# Dmbt1 (Scavenger receptor cysteine-rich domain-containing protein DMBT1) in Mus musculus [Q60997]

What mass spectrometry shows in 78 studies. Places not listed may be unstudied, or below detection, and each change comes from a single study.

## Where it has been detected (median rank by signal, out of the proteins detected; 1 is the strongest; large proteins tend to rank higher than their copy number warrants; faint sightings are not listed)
* cecal contents (microbial community with Mus musculus): rank 2 of 1800 (1 study)
* feces: rank 6 of 560 (2 studies, 3 to 10)
* feces (Mus musculus with microbial community): rank 8 of 170 (1 study)
* intestinal juice: rank 16 of 360 (1 study)
* feces (microbial community with Mus musculus): rank 22 of 500 (4 studies, 1 to 120)
* pancreas: rank 120 of 4800 (4 studies, 4 to 260)
* tear fluid: rank 65 of 1300 (2 studies, 47 to 83)
* intestinal epithelial cells: rank 230 of 7300 (1 study)
* colon epithelium (Mus musculus with Citrobacter rodentium): rank 240 of 6300 (1 study)
* cecum: rank 300 of 4200 (1 study)
* saliva: rank 310 of 2700 (1 study)
* colon epithelial cells: rank 490 of 5800 (4 studies, 170 to 650)
* jejunum: rank 720 of 7600 (2 studies, 640 to 800)
* oral lavage: rank 130 of 200 (1 study)
* intestinal crypts: rank 620 of 3800 (2 studies, 530 to 700)
* proximal colon: rank 790 of 5900 (1 study)
* colon (Mus musculus with Citrobacter rodentium): rank 700 of 4700 (1 study)
* urine: rank 400 of 1300 (2 studies, 290 to 500)
* colonic mucus: rank 470 of 1500 (1 study)
* intestinal organoids: rank 820 of 4600 (3 studies, 280 to 1400)
* small intestine epithelium: rank 880 of 4900 (1 study)
* cecal microbiota (microbial community with Mus musculus): rank 990 of 5900 (1 study)
* intestine: rank 1300 of 6000 (4 studies, 970 to 1600)
* muscle: rank 1100 of 3500 (1 study)
* gastric epithelial cells: rank 1200 of 4400 (1 study)
* colon: rank 1100 of 3300 (12 studies, middle half 690 to 1400)
* distal colon: rank 1500 of 6000 (1 study)
* trachea: rank 700 of 1300 (1 study)
* pancreatic islets: rank 1500 of 5700 (4 studies, 1000 to 3600)
* ileum: rank 1600 of 6100 (1 study)
* cecal submucosal edema: rank 1000 of 2100 (1 study)
* colon absorptive progenitor cells: rank 1000 of 1600 (1 study)
* stomach: rank 2400 of 8000 (2 studies, 1700 to 3100)
* large intestine: rank 2400 of 7300 (1 study)
* small intestine: rank 2300 of 6000 (2 studies, 1500 to 3100)
* spleen: rank 3900 of 6200 (2 studies, 2300 to 5500)
* brain: rank 5100 of 11000 (1 study)
* CD8+ T cells: rank 4400 of 7700 (1 study)
* liver: rank 5600 of 8600 (3 studies, 3400 to 6400)

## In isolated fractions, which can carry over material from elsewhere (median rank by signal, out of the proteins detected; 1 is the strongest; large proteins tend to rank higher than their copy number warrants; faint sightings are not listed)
* pancreas, peptide fraction (molecular weight cut-off filtrate): rank 2 of 510 (1 study)
* feces, extracellular proteins (Mus musculus with microbial community): rank 2 of 370 (1 study)
* pancreas, soluble fraction: rank 33 of 4000 (1 study)
* 8661 pancreatic cancer cells, culture medium: rank 84 of 2600 (1 study)
* intestinal organoids, mitochondria: rank 150 of 2700 (1 study)
* small intestine, extracellular vesicles: rank 160 of 900 (1 study)
* pancreas, extracellular matrix-enriched fraction: rank 190 of 1200 (1 study)
* spleen, integral membranes: rank 530 of 2200 (1 study)

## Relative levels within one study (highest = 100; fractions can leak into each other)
* brain 100, liver 49, kidney 25

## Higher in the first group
* 24 h starvation vs untreated — cultured Kras-driven mouse cancer cells (PMXS vector control line) — 2x (n=3)
* DSS-induced colitis vs healthy control — colon of adult C57BL/6 mice — 3.1x (n=2)
* DSS colitis day 38 vs healthy — decellularized extracellular matrix of colon from mice — 11x (n=5)
* wild-type C. rodentium-attached cells (6 dpi) vs uninfected — EpCAM+ colonic epithelial cells sorted from distal colon of C57BL/6 mice — 3.9x (n=3)
* CRM12 C. rodentium-attached cells (6 dpi) vs uninfected — EpCAM+ colonic epithelial cells sorted from distal colon of C57BL/6 mice — 2.8x (n=3)
* treated vs untreated — distal colon of mice — 2.9x (n=8)
* high-fat diet vs control diet — faeces of mice — 3.3x (n=9)
* wild-type Citrobacter rodentium infection vs uninfected — intestinal epithelial cells isolated from the colon of mice — 3.7x (n=2)
* differentiated enterocyte-like state (Wnt inhibition with IWP-2) vs crypt-like state (Wnt stimulation with CHIR99021) — mini-gut organoids grown from mouse Lgr5+ intestinal stem cells in Matrigel — 49x (n=3)
* differentiated (Wnt inhibition, IWP-2) vs crypt-like (Wnt stimulation, CHIR99021) — mini-gut organoids grown in Matrigel from mouse Lgr5+ intestinal stem cells — 49x (n=3)
* 4-OHT-induced Cdk8 deletion (Cdk8/19 knockout) vs ethanol vehicle — small intestinal organoids from VillinCreER T2 Cdk8 flox/flox Cdk19 knockout mice — 2x (n=3)
* treated vs untreated — proximal colon of mice — 1.9x (n=8)
* corneal abrasion (18 h) vs basal, in Pax6+/- mutant mice — tears of adult female mice — 2.1x (n=5)
* aged vs young, in males — tear fluid of C57BL/6 mice — 2.3x (n=11)

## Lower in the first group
* interferon gamma vs untreated — cultured Kras-driven mouse cancer cells (PMXS vector control line) — 2.5x (n=3)
* 2'-fucosyllactose supplementation vs none, both on a high-fat diet — faeces of mice — 2.3x (n=9)
* alcohol-containing diet vs pair-fed control diet — laser-microdissected crypts of the ileum of adult C57BL mice — 2.2x (n=7)
* beta-cell Atg7 knockout vs littermate control — islets of Langerhans from young adult mice — 2.1x (n=3)

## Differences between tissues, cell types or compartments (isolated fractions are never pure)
* distal vs proximal colon epithelium — Mus musculus — 3.3x lower (n=4)
* villi vs crypts, both pair-fed — Mus musculus — 3.9x lower (n=7)
* kidney vs brain — Mus musculus — 4x lower (n=2)
* liver vs brain — Mus musculus — 2.1x lower (n=2)